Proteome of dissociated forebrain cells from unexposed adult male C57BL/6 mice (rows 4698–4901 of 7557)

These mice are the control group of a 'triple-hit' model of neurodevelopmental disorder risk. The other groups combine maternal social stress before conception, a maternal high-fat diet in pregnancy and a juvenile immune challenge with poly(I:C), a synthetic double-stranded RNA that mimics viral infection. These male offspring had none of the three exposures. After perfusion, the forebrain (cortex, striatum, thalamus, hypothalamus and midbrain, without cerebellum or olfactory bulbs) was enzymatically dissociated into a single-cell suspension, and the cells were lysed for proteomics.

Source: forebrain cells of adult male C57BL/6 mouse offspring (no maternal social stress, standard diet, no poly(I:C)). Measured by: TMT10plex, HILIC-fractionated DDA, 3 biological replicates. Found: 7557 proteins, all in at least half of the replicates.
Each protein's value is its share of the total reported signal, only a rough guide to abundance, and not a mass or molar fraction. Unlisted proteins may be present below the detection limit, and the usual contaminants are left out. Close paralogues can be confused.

Zdhhc5 [Q8VDZ4]: 26 ppm; Gemin5 [Q8BX17]: 26 ppm; Gpr108 [Q91WD0]: 26 ppm; Echdc3 [Q9D7J9]: 26 ppm; Hfe [P70387]: 26 ppm; Zc3h13 [E9Q784]: 26 ppm; Uhrf2 [Q7TMI3]: 26 ppm; Cadps2 [Q8BYR5]: 26 ppm; Arhgap32 [Q811P8]: 26 ppm; Dad1 [P61804]: 26 ppm; Tmed8 [Q3UHI4]: 26 ppm; Scaper [Q8BIZ8]: 26 ppm; Dtnb [O70585]: 26 ppm; Eif2d [Q61211]: 26 ppm; Naa25 [Q8BWZ3]: 26 ppm; Lsamp [Q8BLK3]: 26 ppm; Trim56 [Q80VI1]: 26 ppm; Mospd1 [Q8VEL0]: 26 ppm; Hint3 [Q9CPS6]: 26 ppm; Insr [P15208]: 26 ppm; Cd180 [Q62192]: 26 ppm; Cog1 [Q9Z160]: 26 ppm; Rab39b [Q8BHC1]: 26 ppm; Tm9sf1 [Q9DBU0]: 26 ppm.
Sall1 [Q9ER74]: 26 ppm; Sirt5 [Q8K2C6]: 26 ppm; Mfsd10 [Q9D2V8]: 26 ppm; Wdr3 [Q8BHB4]: 26 ppm; Tekt4 [Q149S1]: 26 ppm; Arpp19 [P56212]: 26 ppm; Mef2a [Q60929]: 26 ppm; Slc15a2 [Q9ES07]: 26 ppm; Mfsd6 [Q8CBH5]: 26 ppm; Plxnc1 [Q9QZC2]: 26 ppm; Scn1b [P97952]: 26 ppm; Adam17 [Q9Z0F8]: 26 ppm; Tomm40l [Q9CZR3]: 26 ppm; Adgrl3 [Q80TS3]: 26 ppm; Bltp3b [A2RSJ4]: 25 ppm; Atg9a [Q68FE2]: 25 ppm; Pdia5 [Q921X9]: 25 ppm; Mrpl10 [Q3TBW2]: 25 ppm; Taco1 [Q8K0Z7]: 25 ppm; Galm [Q8K157]: 25 ppm; Rab13 [Q9DD03]: 25 ppm; Emg1 [O35130]: 25 ppm; Ythdc2 [B2RR83]: 25 ppm; Taf9b [Q6NZA9]: 25 ppm.
Ube2e3 [P52483]: 25 ppm; Far1 [Q922J9]: 25 ppm; Rps6kc1 [Q8BLK9]: 25 ppm; Rdh5 [O55240]: 25 ppm; Parp3 [Q3ULW8]: 25 ppm; Ubqln4 [Q99NB8]: 25 ppm; Ksr1 [Q61097]: 25 ppm; Cept1 [Q8BGS7]: 25 ppm; Ptdss1 [Q99LH2]: 25 ppm; Ptpn2 [Q06180]: 25 ppm; Slc26a2 [Q62273]: 25 ppm; Bola2 [Q8BGS2]: 25 ppm; Fbxl16 [A2RT62]: 25 ppm; Rbm12b2 [Q66JV4]: 25 ppm; Gng2 [P63213]: 25 ppm; Apc [Q61315]: 25 ppm; Spg11 [Q3UHA3]: 25 ppm; Kmt2a [P55200]: 25 ppm; Inpp5e [Q9JII1]: 25 ppm; Ubash3b [Q8BGG7]: 25 ppm; Saxo2 [Q8BQB6]: 25 ppm; Dvl1 [P51141]: 25 ppm; Ppp3cb [P48453]: 25 ppm; Sdf2 [Q9DCT5]: 25 ppm.
Kgd4 [Q9CQX8]: 25 ppm; Dhrs13 [Q5SS80]: 25 ppm; Mrpl22 [Q8BU88]: 25 ppm; Sh2b1 [Q91ZM2]: 25 ppm; Usp32 [F8VPZ3]: 25 ppm; Ate1 [Q9Z2A5]: 25 ppm; Usp6nl [Q80XC3]: 25 ppm; Wars2 [Q9CYK1]: 25 ppm; Mrpl48 [Q8JZS9]: 25 ppm; Fkbp10 [Q61576]: 25 ppm; Rnf114 [Q9ET26]: 25 ppm; Ppp2r5c [Q60996]: 25 ppm; Pdzd11 [Q9CZG9]: 25 ppm; Ccp110 [Q7TSH4]: 25 ppm; Plcl2 [Q8K394]: 25 ppm; Cwf19l1 [Q8CI33]: 25 ppm; Ap3m2 [Q8R2R9]: 25 ppm; Fdft1 [P53798]: 25 ppm; Otulin [Q3UCV8]: 25 ppm; Gjc3 [Q921C1]: 25 ppm; Cdk18 [Q04899]: 25 ppm; Kpna2 [P52293]: 25 ppm; Lmbrd1 [Q8K0B2]: 25 ppm; Snrpg [P62309]: 25 ppm.
Ptpre [P49446]: 25 ppm; Keap1 [Q9Z2X8]: 25 ppm; Aimp2 [Q8R010]: 25 ppm; Bcl2l1 [Q64373]: 25 ppm; Mpeg1 [A1L314]: 25 ppm; Gmpr [Q9DCZ1]: 25 ppm; Nrcam [Q810U4]: 25 ppm; Ciao3 [Q7TMW6]: 25 ppm; Olfm1 [O88998]: 24 ppm; Ctsf [Q9R013]: 24 ppm; Dync2i2 [Q5U4F6]: 24 ppm; Myadm [O35682]: 24 ppm; Zfp599 [E9PWP1]: 24 ppm; Odad1 [Q3UX62]: 24 ppm; Trps1 [Q925H1]: 24 ppm; Ptpdc1 [Q6NZK8]: 24 ppm; Il1rap [Q61730]: 24 ppm; Bbs2 [Q9CWF6]: 24 ppm; Smad3 [Q8BUN5]: 24 ppm; Dock11 [A2AF67]: 24 ppm; Dynlt2b [Q9CQ66]: 24 ppm; Trmt1l [A2RSY6]: 24 ppm; Mcm4 [P49717]: 24 ppm; Selenom [Q8VHC3]: 24 ppm.
Tmem63a [Q91YT8]: 24 ppm; Mark1 [Q8VHJ5]: 24 ppm; Pelo [Q80X73]: 24 ppm; Hexim1 [Q8R409]: 24 ppm; Arhgap27 [A2AB59]: 24 ppm; Polr2d [Q9D7M8]: 24 ppm; IntS13 [Q8QZV7]: 24 ppm; B4galt1 [P15535]: 24 ppm; Fbxw11 [Q5SRY7]: 24 ppm; Slc9a6 [A1L3P4]: 24 ppm; Adcy2 [Q80TL1]: 24 ppm; Manea [Q6NXH2]: 24 ppm; Parp4 [E9PYK3]: 24 ppm; Wdr45b [Q9CR39]: 24 ppm; Ebag9 [Q9D0V7]: 24 ppm; Pnpla7 [A2AJ88]: 24 ppm; Ifngr1 [P15261]: 24 ppm; Lss [Q8BLN5]: 24 ppm; Sox13 [Q04891]: 24 ppm; Gosr2 [O35166]: 24 ppm; Inmt [P40936]: 24 ppm; Gigyf2 [Q6Y7W8]: 24 ppm; Ptdss2 [Q9Z1X2]: 24 ppm; Kifap3 [P70188]: 24 ppm.
Adar [Q99MU3]: 24 ppm; Xxylt1 [Q3U4G3]: 24 ppm; Tor3a [Q9ER38]: 24 ppm; Sde2 [Q8K1J5]: 24 ppm; Lratd2 [D3YXJ5]: 24 ppm; Terf2 [O35144]: 24 ppm; Tnfaip8l2 [Q9D8Y7]: 24 ppm; Necab2 [Q91ZP9]: 24 ppm; S100a4 [P07091]: 24 ppm; Ap3s2 [Q8BSZ2]: 24 ppm; Taf1 [Q80UV9]: 24 ppm; Nt5m [Q8VCE6]: 24 ppm; Surf1 [P09925]: 24 ppm; Lsm3 [P62311]: 24 ppm; Igsf1 [Q7TQA1]: 24 ppm; Smad4 [P97471]: 24 ppm; Luc7l [Q9CYI4]: 24 ppm; Fam219a [Q9D772]: 24 ppm; Tyw5 [A2RSX7]: 24 ppm; Oard1 [Q8R5F3]: 24 ppm; Akt3 [Q9WUA6]: 24 ppm; Msmo1 [Q9CRA4]: 24 ppm; Mettl14 [Q3UIK4]: 24 ppm; Fam169a [Q5XG69]: 24 ppm.
Txnl4a [P83877]: 24 ppm; Ppcs [Q8VDG5]: 24 ppm; Efhc2 [Q9D485]: 23 ppm; Rbfox2 [Q8BP71]: 23 ppm; Bbs1 [Q3V3N7]: 23 ppm; Taok3 [Q8BYC6]: 23 ppm; Jmy [Q9QXM1]: 23 ppm; Kcna4 [Q61423]: 23 ppm; Ercc5 [P35689]: 23 ppm; Hdac3 [O88895]: 23 ppm; Psmg1 [Q9JK23]: 23 ppm; Dcun1d2 [Q8BZJ7]: 23 ppm; Gprasp2 [Q8BUY8]: 23 ppm; Ctdp1 [Q7TSG2]: 23 ppm; Kank1 [E9Q238]: 23 ppm; Gxylt1 [Q3UHH8]: 23 ppm; Rfx1 [P48377]: 23 ppm; Tmem229a [B9EJI9]: 23 ppm; Kat8 [Q9D1P2]: 23 ppm; Sez6l2 [Q4V9Z5]: 23 ppm; Mrpl30 [Q9D7N6]: 23 ppm; Ttyh2 [Q3TH73]: 23 ppm; Tmem115 [Q9WUH1]: 23 ppm; Nr2c2 [P49117]: 23 ppm.
Dffa [O54786]: 23 ppm; Cyp7b1 [Q60991]: 23 ppm; Aaas [P58742]: 23 ppm; Rab28 [Q99KL7]: 23 ppm; Gdap2 [Q9DBL2]: 23 ppm; Gle1 [Q8R322]: 23 ppm; Mcur1 [Q9CXD6]: 23 ppm; Gatad2a [Q8CHY6]: 23 ppm; Cdc26 [Q99JP4]: 23 ppm; Tpcn1 [Q9EQJ0]: 23 ppm; Rtkn [Q8C6B2]: 23 ppm; Ctps1 [P70698]: 23 ppm.